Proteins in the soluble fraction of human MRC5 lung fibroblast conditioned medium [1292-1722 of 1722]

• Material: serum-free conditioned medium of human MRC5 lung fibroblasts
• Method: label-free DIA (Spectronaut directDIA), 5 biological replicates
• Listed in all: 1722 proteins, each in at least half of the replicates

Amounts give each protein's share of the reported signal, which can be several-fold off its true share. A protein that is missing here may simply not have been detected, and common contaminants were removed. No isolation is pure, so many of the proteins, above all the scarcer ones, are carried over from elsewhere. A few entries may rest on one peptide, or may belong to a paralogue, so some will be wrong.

• OXCT1, Succinyl-CoA:3-ketoacid coenzyme A transferase 1, mitochondrial: 30 ppm
• MYDGF, Myeloid-derived growth factor: 30 ppm
• EIF5A, Eukaryotic translation initiation factor 5A-1: 30 ppm
• CACNA2D1, Voltage-dependent calcium channel subunit alpha-2/delta-1: 30 ppm
• ACTR1B, Beta-centractin: 30 ppm
• MMP11, Stromelysin-3: 30 ppm
• CLN5, Bis(monoacylglycero)phosphate synthase CLN5: 30 ppm
• PGP, Glycerol-3-phosphate phosphatase: 30 ppm
• DRG1, Developmentally-regulated GTP-binding protein 1: 30 ppm
• KRT8, Keratin, type II cytoskeletal 8: 30 ppm
• MCM3, DNA replication licensing factor MCM3: 30 ppm
• UBE2L3, Ubiquitin-conjugating enzyme E2 L3: 30 ppm
• TNPO3, Transportin-3: 29 ppm
• GDF15, Growth/differentiation factor 15: 29 ppm
• PCDH7, Protocadherin-7: 29 ppm
• AGO2, Protein argonaute-2: 29 ppm
• VDAC1, Non-selective voltage-gated ion channel VDAC1: 29 ppm
• ITGA2, Integrin alpha-2: 29 ppm
• DPYS, Dihydropyrimidinase: 29 ppm
• TPD52L2, Tumor protein D54: 29 ppm
• PGRMC2, Membrane-associated progesterone receptor component 2: 29 ppm
• IPO4, Importin-4: 29 ppm
• LSM2, U6 snRNA-associated Sm-like protein LSm2: 29 ppm
• ACAT1, Acetyl-CoA acetyltransferase, mitochondrial: 29 ppm
• SCAMP3, Secretory carrier-associated membrane protein 3: 29 ppm
• RRM2B, Ribonucleoside-diphosphate reductase subunit M2 B: 29 ppm
• SUGT1, Protein SGT1 homolog: 29 ppm
• CDH2, Cadherin-2: 29 ppm
• MARCKSL1, MARCKS-related protein: 28 ppm
• RPL34, Large ribosomal subunit protein eL34: 28 ppm
• RPL23, Large ribosomal subunit protein uL14: 28 ppm
• FLII, Protein flightless-1 homolog: 28 ppm
• AGA, N(4)-(beta-N-acetylglucosaminyl)-L-asparaginase: 28 ppm
• ANKFY1, Rabankyrin-5: 28 ppm
• ADD3, Gamma-adducin: 28 ppm
• SF3A3, Splicing factor 3A subunit 3: 28 ppm
• QNG1, Queuosine 5'-phosphate N-glycosylase/hydrolase: 27 ppm
• NAA20, N-alpha-acetyltransferase 20: 27 ppm
• ROCK2, Rho-associated protein kinase 2: 27 ppm
• SH3GL1, Endophilin-A2: 27 ppm
• RRM1, Ribonucleoside-diphosphate reductase large subunit: 27 ppm
• EPS15L1, Epidermal growth factor receptor substrate 15-like 1: 27 ppm
• FARP1, FERM, ARHGEF and pleckstrin domain-containing protein 1: 27 ppm
• CBS, Cystathionine beta-synthase: 26 ppm
• DES, Desmin: 26 ppm
• IARS2, Isoleucine--tRNA ligase, mitochondrial: 26 ppm
• MYL12B/MYL12A, Myosin regulatory light chain 12B: 26 ppm
• CAD, Multifunctional protein CAD: 26 ppm
• HNRNPR, Heterogeneous nuclear ribonucleoprotein R: 26 ppm
• RPLP2, Large ribosomal subunit protein P2: 26 ppm
• RPA1, Replication protein A 70 kDa DNA-binding subunit: 26 ppm
• PTBP1, Polypyrimidine tract-binding protein 1: 26 ppm
• PWP1, Periodic tryptophan protein 1 homolog: 26 ppm
• SLC25A5, ADP/ATP translocase 2: 26 ppm
• RPS17, Small ribosomal subunit protein eS17: 26 ppm
• BCAM, Basal cell adhesion molecule: 26 ppm
• SUB1, Activated RNA polymerase II transcriptional coactivator p15: 26 ppm
• PTMA, Prothymosin alpha: 26 ppm
• NQO2, Ribosyldihydronicotinamide dehydrogenase [quinone]: 25 ppm
• ANKRD13A, Ankyrin repeat domain-containing protein 13A: 25 ppm
• NIT2, Omega-amidase NIT2: 25 ppm
• SUCLG1, Succinate--CoA ligase [ADP/GDP-forming] subunit alpha, mitochondrial: 25 ppm
• ECPAS, Proteasome adapter and scaffold protein ECM29: 25 ppm
• CTNNBL1, Beta-catenin-like protein 1: 25 ppm
• RBM8A, RNA-binding protein 8A: 25 ppm
• PAFAH1B3, Platelet-activating factor acetylhydrolase IB subunit alpha1: 25 ppm
• DCK, Deoxycytidine kinase: 25 ppm
• UBE2M, NEDD8-conjugating enzyme Ubc12: 25 ppm
• SOD1, Superoxide dismutase [Cu-Zn]: 25 ppm
• ERH, Enhancer of rudimentary homolog: 25 ppm
• SAR1B, Small COPII coat GTPase SAR1B: 25 ppm
• EXOSC2, Exosome complex component RRP4: 25 ppm
• BRINP2, BMP/retinoic acid-inducible neural-specific protein 2: 25 ppm
• RPS13, Small ribosomal subunit protein uS15: 24 ppm
• HCFC1, Host cell factor 1: 24 ppm
• PLIN3, Perilipin-3: 24 ppm
• UBA6, Ubiquitin-like modifier-activating enzyme 6: 24 ppm
• SLC25A3, Solute carrier family 25 member 3: 24 ppm
• SCP2, Sterol carrier protein 2: 24 ppm
• HNRNPA3, Heterogeneous nuclear ribonucleoprotein A3: 24 ppm
• EEA1, Early endosome antigen 1: 24 ppm
• DDT, D-dopachrome decarboxylase: 24 ppm
• KRT18, Keratin, type I cytoskeletal 18: 24 ppm
• COPS7A, COP9 signalosome complex subunit 7a: 24 ppm
• ATXN10, Ataxin-10: 24 ppm
• NAGLU, Alpha-N-acetylglucosaminidase: 24 ppm
• CTPS1, CTP synthase 1: 24 ppm
• ATG3, Ubiquitin-like-conjugating enzyme ATG3: 24 ppm
• VASP, Vasodilator-stimulated phosphoprotein: 24 ppm
• EIF4G2, Eukaryotic translation initiation factor 4 gamma 2: 24 ppm
• RAB21, Ras-related protein Rab-21: 24 ppm
• FARSA, Phenylalanine--tRNA ligase alpha subunit: 24 ppm
• PACSIN3, Protein kinase C and casein kinase substrate in neurons protein 3: 23 ppm
• GLG1, Golgi apparatus protein 1: 23 ppm
• UPF1, Regulator of nonsense transcripts 1: 23 ppm
• PALLD, Palladin: 23 ppm
• EML2, Echinoderm microtubule-associated protein-like 2: 23 ppm
• ARG1, Arginase-1: 23 ppm
• RECQL, ATP-dependent DNA helicase Q1: 23 ppm
• EPHB2, Ephrin type-B receptor 2: 23 ppm
• PVR, Poliovirus receptor: 23 ppm
• HNRNPM, Heterogeneous nuclear ribonucleoprotein M: 23 ppm
• RABGAP1, Rab GTPase-activating protein 1: 23 ppm
• PAK2, Serine/threonine-protein kinase PAK 2: 22 ppm
• ACBD3, Golgi resident protein GCP60: 22 ppm
• CSRP1, Cysteine and glycine-rich protein 1: 22 ppm
• ICAM5, Intercellular adhesion molecule 5: 22 ppm
• CPED1, Cadherin-like and PC-esterase domain-containing protein 1: 22 ppm
• TOR1B, Torsin-1B: 22 ppm
• RHOA, Transforming protein RhoA: 22 ppm
• BLVRB, Flavin reductase (NADPH): 22 ppm
• SMC4, Structural maintenance of chromosomes protein 4: 22 ppm
• SEPHS1, Selenide, water dikinase 1: 22 ppm
• PPP1R7, Protein phosphatase 1 regulatory subunit 7: 22 ppm
• CWF19L1, CWF19-like protein 1: 22 ppm
• RAP1B, Ras-related protein Rap-1b: 22 ppm
• THBS3, Thrombospondin-3: 22 ppm
• GYS1, Glycogen [starch] synthase, muscle: 22 ppm
• S100A13, Protein S100-A13: 22 ppm
• ENOPH1, Enolase-phosphatase E1: 21 ppm
• CYRIB, CYFIP-related Rac1 interactor B: 21 ppm
• KRT7, Keratin, type II cytoskeletal 7: 21 ppm
• PABPC4, Polyadenylate-binding protein 4: 21 ppm
• DSP, Desmoplakin: 21 ppm
• VWA5A, von Willebrand factor A domain-containing protein 5A: 21 ppm
• GLUL, Glutamine synthetase: 21 ppm
• IDI1, Isopentenyl-diphosphate Delta-isomerase 1: 21 ppm
• CAPRIN1, Caprin-1: 21 ppm
• PDHA1, Pyruvate dehydrogenase E1 component subunit alpha, somatic form, mitochondrial: 21 ppm
• NSFL1C, NSFL1 cofactor p47: 21 ppm
• DEK, Protein DEK: 21 ppm
• CPOX, Oxygen-dependent coproporphyrinogen-III oxidase, mitochondrial: 21 ppm
• CAST, Calpastatin: 21 ppm
• AP3B1, AP-3 complex subunit beta-1: 21 ppm
• PDLIM5, PDZ and LIM domain protein 5: 21 ppm
• UBE2Z, Ubiquitin-conjugating enzyme E2 Z: 20 ppm
• PSMD8, 26S proteasome non-ATPase regulatory subunit 8: 20 ppm
• MTHFD1, C-1-tetrahydrofolate synthase, cytoplasmic: 20 ppm
• PTPN11, Tyrosine-protein phosphatase non-receptor type 11: 20 ppm
• LYPLA2, Acyl-protein thioesterase 2: 20 ppm
• ELP2, Elongator complex protein 2: 20 ppm
• HSPB6, Heat shock protein beta-6: 20 ppm
• MCM5, DNA replication licensing factor MCM5: 20 ppm
• SRP14, Signal recognition particle 14 kDa protein: 20 ppm
• COPZ1, Coatomer subunit zeta-1: 20 ppm
• LARS1, Leucine--tRNA ligase, cytoplasmic: 20 ppm
• KPNA2, Importin subunit alpha-1: 20 ppm
• SEC24A, Protein transport protein Sec24A: 20 ppm
• RPP30, Ribonuclease P protein subunit p30: 20 ppm
• MTPN, Myotrophin: 20 ppm
• BMPER, BMP-binding endothelial regulator protein: 20 ppm
• ANPEP, Aminopeptidase N: 19 ppm
• EEF1A2, Elongation factor 1-alpha 2: 19 ppm
• IGSF8, Immunoglobulin superfamily member 8: 19 ppm
• RPL18, Large ribosomal subunit protein eL18: 19 ppm
• DPP9, Dipeptidyl peptidase 9: 19 ppm
• U2AF2, Splicing factor U2AF 65 kDa subunit: 19 ppm
• ADI1, Acireductone dioxygenase: 19 ppm
• BCL2L13, Bcl-2-like protein 13: 19 ppm
• HPCAL1, Hippocalcin-like protein 1: 19 ppm
• NOLC1, Nucleolar and coiled-body phosphoprotein 1: 19 ppm
• PRKAR1A, cAMP-dependent protein kinase type I-alpha regulatory subunit: 19 ppm
• RPL4, Large ribosomal subunit protein uL4: 19 ppm
• TOMM70, Mitochondrial import receptor subunit TOM70: 19 ppm
• PLAA, Phospholipase A-2-activating protein: 19 ppm
• B4GALT4, Beta-1,4-galactosyltransferase 4: 19 ppm
• HPD, 4-hydroxyphenylpyruvate dioxygenase: 18 ppm
• NAXE, NAD(P)H-hydrate epimerase: 18 ppm
• LAMA2, Laminin subunit alpha-2: 18 ppm
• BCAT2, Branched-chain-amino-acid aminotransferase, mitochondrial: 18 ppm
• EIF3M, Eukaryotic translation initiation factor 3 subunit M: 18 ppm
• PFDN5, Prefoldin subunit 5: 18 ppm
• PPP6C, Serine/threonine-protein phosphatase 6 catalytic subunit: 18 ppm
• H6PD, GDH/6PGL endoplasmic bifunctional protein: 18 ppm
• EML4, Echinoderm microtubule-associated protein-like 4: 18 ppm
• CLUH, Clustered mitochondria protein homolog: 18 ppm
• IL7R, Interleukin-7 receptor subunit alpha: 18 ppm
• SNRPF, Small nuclear ribonucleoprotein F: 18 ppm
• RPL27A, Large ribosomal subunit protein uL15: 18 ppm
• OXSR1, Serine/threonine-protein kinase OSR1: 18 ppm
• EPHA4, Ephrin type-A receptor 4: 17 ppm
• H2AC21, Histone H2A type 2-B: 17 ppm
• RCN2, Reticulocalbin-2: 17 ppm
• SRP68, Signal recognition particle subunit SRP68: 17 ppm
• SBDS, Ribosome maturation protein SBDS: 17 ppm
• RPL38, Large ribosomal subunit protein eL38: 17 ppm
• ASMTL, Probable bifunctional dTTP/UTP pyrophosphatase/methyltransferase protein: 17 ppm
• GNPNAT1, Glucosamine 6-phosphate N-acetyltransferase: 17 ppm
• DDAH2, Putative hydrolase DDAH2: 17 ppm
• CUL4A, Cullin-4A: 17 ppm
• ZPR1, Zinc finger protein ZPR1: 17 ppm
• USP15, Ubiquitin carboxyl-terminal hydrolase 15: 17 ppm
• SNRPA1, U2 small nuclear ribonucleoprotein A': 17 ppm
• WDR77, Methylosome protein WDR77: 17 ppm
• NES, Nestin: 17 ppm
• PSMB10, Proteasome subunit beta type-10: 17 ppm
• SRP72, Signal recognition particle subunit SRP72: 16 ppm
• TBL1XR1, F-box-like/WD repeat-containing protein TBL1XR1: 16 ppm
• PNPT1, Polyribonucleotide nucleotidyltransferase 1, mitochondrial: 16 ppm
• LONP1, Lon protease homolog, mitochondrial: 16 ppm
• CD55, Complement decay-accelerating factor: 16 ppm
• GLIPR2, Golgi-associated plant pathogenesis-related protein 1: 16 ppm
• TIPRL, TIP41-like protein: 16 ppm
• PELP1, Proline-, glutamic acid- and leucine-rich protein 1: 16 ppm
• RTN3, Reticulon-3: 16 ppm
• GPRC5A, Retinoic acid-induced protein 3: 16 ppm
• BPNT1, 3'(2'),5'-bisphosphate nucleotidase 1: 16 ppm
• RBM25, RNA-binding protein 25: 16 ppm
• PDLIM7, PDZ and LIM domain protein 7: 16 ppm
• CPSF3, Cleavage and polyadenylation specificity factor subunit 3: 15 ppm
• SLC44A2, Choline transporter-like protein 2: 15 ppm
• MARS1, Methionine--tRNA ligase, cytoplasmic: 15 ppm
• TRAPPC3, Trafficking protein particle complex subunit 3: 15 ppm
• SNX18, Sorting nexin-18: 15 ppm
• DAG1, Dystroglycan 1: 15 ppm
• GSTM2, Glutathione S-transferase Mu 2: 15 ppm
• TWF1, Twinfilin-1: 15 ppm
• TAF15, TATA-binding protein-associated factor 2N: 15 ppm
• RPL26, Large ribosomal subunit protein uL24: 15 ppm
• ANGPTL4, Angiopoietin-related protein 4: 15 ppm
• ITGA1, Integrin alpha-1: 14 ppm
• PRKACA, cAMP-dependent protein kinase catalytic subunit alpha: 14 ppm
• TTYH3, Protein tweety homolog 3: 14 ppm
• RPL29, Large ribosomal subunit protein eL29: 14 ppm
• PDXK, Pyridoxal kinase: 14 ppm
• AGT, Angiotensinogen: 14 ppm
• ERP29, Endoplasmic reticulum resident protein 29: 14 ppm
• JUP, Junction plakoglobin: 14 ppm
• HIBCH, 3-hydroxyisobutyryl-CoA hydrolase, mitochondrial: 14 ppm
• CDH6, Cadherin-6: 14 ppm
• OTC, Ornithine transcarbamylase, mitochondrial: 14 ppm
• IDH3A, Isocitrate dehydrogenase [NAD] subunit alpha, mitochondrial: 14 ppm
• CHI3L1, Chitinase-3-like protein 1: 14 ppm
• LSM3, U6 snRNA-associated Sm-like protein LSm3: 13 ppm
• HK2, Hexokinase-2: 13 ppm
• GRWD1, Glutamate-rich WD repeat-containing protein 1: 13 ppm
• VPS26B, Vacuolar protein sorting-associated protein 26B: 13 ppm
• NPLOC4, Nuclear protein localization protein 4 homolog: 13 ppm
• EFL1, Elongation factor-like GTPase 1: 13 ppm
• CCAR1, Cell division cycle and apoptosis regulator protein 1: 13 ppm
• HEATR3, HEAT repeat-containing protein 3: 13 ppm
• PICALM, Phosphatidylinositol-binding clathrin assembly protein: 13 ppm
• PRPSAP2, Phosphoribosyl pyrophosphate synthase-associated protein 2: 13 ppm
• CAB39, Calcium-binding protein 39: 13 ppm
• UFL1, E3 UFM1-protein ligase 1: 13 ppm
• ABHD14B, Putative protein-lysine deacylase ABHD14B: 13 ppm
• ACACA, Acetyl-CoA carboxylase 1: 13 ppm
• PPP3R1, Calcineurin subunit B type 1: 13 ppm
• RAB8B, Ras-related protein Rab-8B: 13 ppm
• POLR2E, DNA-directed RNA polymerases I, II, and III subunit RPABC1: 13 ppm
• NCKAP1, Nck-associated protein 1: 13 ppm
• SHMT1, Serine hydroxymethyltransferase, cytosolic: 13 ppm
• TP53BP1, TP53-binding protein 1: 13 ppm
• HADHB, Trifunctional enzyme subunit beta, mitochondrial: 13 ppm
• HS6ST1, Heparan-sulfate 6-O-sulfotransferase 1: 13 ppm
• FIBIN, Fin bud initiation factor homolog: 13 ppm
• ATP2B4, Plasma membrane calcium-transporting ATPase 4: 13 ppm
• SMYD5, Protein-lysine N-trimethyltransferase SMYD5: 13 ppm
• GNB4, Guanine nucleotide-binding protein subunit beta-4: 13 ppm
• NUDT1, Oxidized purine nucleoside triphosphate hydrolase: 13 ppm
• PUF60, Poly(U)-binding-splicing factor PUF60: 13 ppm
• ZFR, Zinc finger RNA-binding protein: 13 ppm
• FZD7, Frizzled-7: 12 ppm
• HAT1, Histone acetyltransferase type B catalytic subunit: 12 ppm
• SMC3, Structural maintenance of chromosomes protein 3: 12 ppm
• SF3B2, Splicing factor 3B subunit 2: 12 ppm
• CSK, Tyrosine-protein kinase CSK: 12 ppm
• HSDL2, Hydroxysteroid dehydrogenase-like protein 2: 12 ppm
• SEC22B, Vesicle-trafficking protein SEC22b: 12 ppm
• HMGCS2, Hydroxymethylglutaryl-CoA synthase, mitochondrial: 12 ppm
• ACAA1, 3-ketoacyl-CoA thiolase, peroxisomal: 12 ppm
• SF3B4, Splicing factor 3B subunit 4: 12 ppm
• PC, Pyruvate carboxylase, mitochondrial: 12 ppm
• MGST1, Microsomal glutathione S-transferase 1: 12 ppm
• THUMPD1, THUMP domain-containing protein 1: 12 ppm
• MYG1, MYG1 exonuclease: 12 ppm
• VWA1, von Willebrand factor A domain-containing protein 1: 11 ppm
• FXR2, RNA-binding protein FXR2: 11 ppm
• HAGH, Hydroxyacylglutathione hydrolase, mitochondrial: 11 ppm
• CTTN, Src substrate cortactin: 11 ppm
• AK3, GTP:AMP phosphotransferase AK3, mitochondrial: 11 ppm
• MATR3, Matrin-3: 11 ppm
• ARMT1, Damage-control phosphatase ARMT1: 11 ppm
• HNRNPAB, Heterogeneous nuclear ribonucleoprotein A/B: 11 ppm
• PHB2, Prohibitin-2: 11 ppm
• TOP2B, DNA topoisomerase 2-beta: 11 ppm
• ATG7, Ubiquitin-like modifier-activating enzyme ATG7: 11 ppm
• RPA2, Replication protein A 32 kDa subunit: 11 ppm
• PEA15, Astrocytic phosphoprotein PEA-15: 11 ppm
• SUMO2, Small ubiquitin-related modifier 2: 10 ppm
• DLST, Dihydrolipoyllysine-residue succinyltransferase component of 2-oxoglutarate dehydrogenase complex, mitochondrial: 10 ppm
• EIF2S2, Eukaryotic translation initiation factor 2 subunit 2: 10 ppm
• SRSF2, Serine/arginine-rich splicing factor 2: 10 ppm
• RTRAF, RNA transcription, translation and transport factor protein: 10 ppm
• SNX5, Sorting nexin-5: 10 ppm
• SLK, STE20-like serine/threonine-protein kinase: 10 ppm
• DIS3, Exosome complex exonuclease RRP44: 9.9 ppm
• RALY, RNA-binding protein Raly: 9.8 ppm
• PAH, Phenylalanine-4-hydroxylase: 9.8 ppm
• GMPR2, GMP reductase 2: 9.8 ppm
• S100A8, Protein S100-A8: 9.8 ppm
• PPM1A, Protein phosphatase 1A: 9.6 ppm
• FGL2, Fibroleukin: 9.6 ppm
• LIMS1, LIM and senescent cell antigen-like-containing domain protein 1: 9.5 ppm
• RAD21, Double-strand-break repair protein rad21 homolog: 9.4 ppm
• C3P1, Putative protein C3P1: 9.4 ppm
• UNC45A, Protein unc-45 homolog A: 9.4 ppm
• SRSF1, Serine/arginine-rich splicing factor 1: 9.3 ppm
• GCN1, Stalled ribosome sensor GCN1: 9.3 ppm
• PABPN1, Polyadenylate-binding protein 2: 9.3 ppm
• SYNE1, Nesprin-1: 9.2 ppm
• KHDRBS1, KH domain-containing, RNA-binding, signal transduction-associated protein 1: 9.2 ppm
• HDGF, Hepatoma-derived growth factor: 9.2 ppm
• EXOSC9, Exosome complex component RRP45: 9.1 ppm
• MYOF, Myoferlin: 9.1 ppm
• TCERG1, Transcription elongation regulator 1: 9 ppm
• TXNDC17, Thioredoxin domain-containing protein 17: 8.9 ppm
• SCPEP1, Retinoid-inducible serine carboxypeptidase: 8.8 ppm
• RSL1D1, Ribosomal L1 domain-containing protein 1: 8.8 ppm
• NPR3, Atrial natriuretic peptide receptor 3: 8.8 ppm
• PPP4R3A, Serine/threonine-protein phosphatase 4 regulatory subunit 3A: 8.7 ppm
• DYNLL1, Dynein light chain 1, cytoplasmic: 8.6 ppm
• CAPG, Macrophage-capping protein: 8.4 ppm
• PML, Protein PML: 8.4 ppm
• HADHA, Trifunctional enzyme subunit alpha, mitochondrial: 8.4 ppm
• NDUFS1, NADH-ubiquinone oxidoreductase 75 kDa subunit, mitochondrial: 8.4 ppm
• RBBP5, Retinoblastoma-binding protein 5: 8.3 ppm
• DDX46, Probable ATP-dependent RNA helicase DDX46: 8.3 ppm
• PDCD10, Programmed cell death protein 10: 8.2 ppm
• RANBP2, E3 SUMO-protein ligase RanBP2: 8.2 ppm
• LSM8, U6 snRNA-associated Sm-like protein LSm8: 8.2 ppm
• PSMG1, Proteasome assembly chaperone 1: 8.1 ppm
• TJP1, Tight junction protein 1: 7.9 ppm
• FAHD1, Oxaloacetate tautomerase FAHD1, mitochondrial: 7.9 ppm
• CPNE3, Copine-3: 7.8 ppm
• DHX36, ATP-dependent DNA/RNA helicase DHX36: 7.8 ppm
• IPO11, Importin-11: 7.7 ppm
• RPS21, Small ribosomal subunit protein eS21: 7.7 ppm
• SEPTIN8, Septin-8: 7.6 ppm
• RCC1, Regulator of chromosome condensation: 7.6 ppm
• NDST1, Bifunctional heparan sulfate N-deacetylase/N-sulfotransferase 1: 7.6 ppm
• BABAM2, BRISC and BRCA1-A complex member 2: 7.6 ppm
• PPM1G, Protein phosphatase 1G: 7.5 ppm
• NAA10, N-alpha-acetyltransferase 10: 7.5 ppm
• GATD3, Glutamine amidotransferase-like class 1 domain-containing protein 3, mitochondrial: 7.4 ppm
• TTC38, Tetratricopeptide repeat protein 38: 7.4 ppm
• ARL3, ADP-ribosylation factor-like protein 3: 7.4 ppm
• NEDD4L, E3 ubiquitin-protein ligase NEDD4-like: 7.4 ppm
• ACAP2, Arf-GAP with coiled-coil, ANK repeat and PH domain-containing protein 2: 7.4 ppm
• RARRES2, Retinoic acid receptor responder protein 2: 7.4 ppm
• VAMP3, Vesicle-associated membrane protein 3: 7.4 ppm
• HNRNPUL1, Heterogeneous nuclear ribonucleoprotein U-like protein 1: 7.3 ppm
• TBC1D15, TBC1 domain family member 15: 7.3 ppm
• ATP1A1, Sodium/potassium-transporting ATPase subunit alpha-1: 7.2 ppm
• GNAS, Guanine nucleotide-binding protein G(s) subunit alpha isoforms short: 7.1 ppm
• LPAR1, Lysophosphatidic acid receptor 1: 7.1 ppm
• GEMIN5, Gem-associated protein 5: 7 ppm
• SERPINB2, Plasminogen activator inhibitor 2: 6.9 ppm
• EHD4, EH domain-containing protein 4: 6.9 ppm
• ARIH2, E3 ubiquitin-protein ligase ARIH2: 6.8 ppm
• STMN1, Stathmin: 6.8 ppm
• AP3D1, AP-3 complex subunit delta-1: 6.8 ppm
• PGRMC1, Membrane-associated progesterone receptor component 1: 6.8 ppm
• IL6, Interleukin-6: 6.8 ppm
• RAD23B, UV excision repair protein RAD23 homolog B: 6.7 ppm
• UBE2D3/UBE2D2, Ubiquitin-conjugating enzyme E2 D3: 6.4 ppm
• FAHD2A, Oxaloacetate tautomerase FAHD2A, mitochondrial: 6.4 ppm
• EIF2B4, Translation initiation factor eIF2B subunit delta: 6.4 ppm
• TRMT1, tRNA (guanine(26)-N(2))-dimethyltransferase: 6.3 ppm
• MAN2C1, Alpha-mannosidase 2C1: 6.3 ppm
• NUP43, Nucleoporin Nup43: 6.2 ppm
• ATP6AP1, V-type proton ATPase subunit S1: 6.1 ppm
• AIFM1, Apoptosis-inducing factor 1, mitochondrial: 6.1 ppm
• HMGB2, High mobility group protein B2: 6.1 ppm
• NDRG1, Protein NDRG1: 6.1 ppm
• GAPVD1, GTPase-activating protein and VPS9 domain-containing protein 1: 6 ppm
• MEAK7, MTOR-associated protein MEAK7: 6 ppm
• AKAP12, A-kinase anchor protein 12: 5.9 ppm
• PRKACB, cAMP-dependent protein kinase catalytic subunit beta: 5.9 ppm
• TXLNA, Alpha-taxilin: 5.9 ppm
• PDLIM1, PDZ and LIM domain protein 1: 5.9 ppm
• RPN1, Dolichyl-diphosphooligosaccharide--protein glycosyltransferase subunit 1: 5.8 ppm
• RGN, Regucalcin: 5.8 ppm
• PAPSS1, Bifunctional 3'-phosphoadenosine 5'-phosphosulfate synthase 1: 5.7 ppm
• TGOLN2, Trans-Golgi network integral membrane protein 2: 5.6 ppm
• HDLBP, Vigilin: 5.6 ppm
• TXNDC12, Thioredoxin domain-containing protein 12: 5.5 ppm
• HGS, Hepatocyte growth factor-regulated tyrosine kinase substrate: 5.5 ppm
• USP10, Ubiquitin carboxyl-terminal hydrolase 10: 5.5 ppm
• ANXA3, Annexin A3: 5.3 ppm
• FYN/YES1/LYN/…, Tyrosine-protein kinase Fyn: 5.2 ppm
• VDAC2, Non-selective voltage-gated ion channel VDAC2: 4.9 ppm
• AP3M1, AP-3 complex subunit mu-1: 4.6 ppm
• NCBP1, Nuclear cap-binding protein subunit 1: 4.4 ppm
• EXOSC7, Exosome complex component RRP42: 4.3 ppm
• CYB5R3, NADH-cytochrome b5 reductase 3: 4.3 ppm
• IFI35, Interferon-induced 35 kDa protein: 4.2 ppm
• RPL24, Large ribosomal subunit protein eL24: 4.1 ppm
• WASHC2A/WASHC2C, WASH complex subunit 2A: 4 ppm
• DYNC1LI1, Cytoplasmic dynein 1 light intermediate chain 1: 4 ppm
• EIF3G, Eukaryotic translation initiation factor 3 subunit G: 3.8 ppm
• NAPRT, Nicotinate phosphoribosyltransferase: 3.7 ppm
• MAN1C1, Mannosyl-oligosaccharide 1,2-alpha-mannosidase IC: 3.5 ppm
• PPP1R12A, Protein phosphatase 1 regulatory subunit 12A: 3.4 ppm
• RPL7, Large ribosomal subunit protein uL30: 3.4 ppm
• EXOSC6, Exosome complex component MTR3: 3.3 ppm
• ADGRL2, Adhesion G protein-coupled receptor L2: 3.2 ppm
• CBX3, Chromobox protein homolog 3: 3.1 ppm
• SKIC8, Superkiller complex protein 8: 3.1 ppm
• RPS10, Small ribosomal subunit protein eS10: 3.1 ppm
• VPS18, Vacuolar protein sorting-associated protein 18 homolog: 3 ppm
• TSPAN14, Tetraspanin-14: 2.9 ppm
• HDHD2, Haloacid dehalogenase-like hydrolase domain-containing protein 2: 2.7 ppm
• MLEC, Malectin: 2.4 ppm
• RANBP1, Ran-specific GTPase-activating protein: 2.4 ppm
• CLTA, Clathrin light chain A: 2.4 ppm
• AIMP2, Aminoacyl tRNA synthase complex-interacting multifunctional protein 2: 2.3 ppm
• VAPA, Vesicle-associated membrane protein-associated protein A: 2.3 ppm
• DNAJA1, DnaJ homolog subfamily A member 1: 2.3 ppm
• MAN1B1, Endoplasmic reticulum mannosyl-oligosaccharide 1,2-alpha-mannosidase: 2.2 ppm
• ARL6IP5, PRA1 family protein 3: 2.2 ppm
• DIP2B, Disco-interacting protein 2 homolog B: 2.1 ppm
• MGAT4B, Alpha-1,3-mannosyl-glycoprotein 4-beta-N-acetylglucosaminyltransferase B: 2 ppm
• CORO1A, Coronin-1A: 1.9 ppm
• HTATSF1, 17S U2 SnRNP complex component HTATSF1: 1.9 ppm
• COPG2, Coatomer subunit gamma-2: 1.9 ppm
• HAL, Histidine ammonia-lyase: 1.9 ppm
• GNL1, Guanine nucleotide-binding protein-like 1: 1.7 ppm
• TIGAR, Fructose-2,6-bisphosphatase TIGAR: 1.6 ppm
• BCCIP, BRCA2 and CDKN1A-interacting protein: 1.4 ppm
• CCDC93, Coiled-coil domain-containing protein 93: 1.2 ppm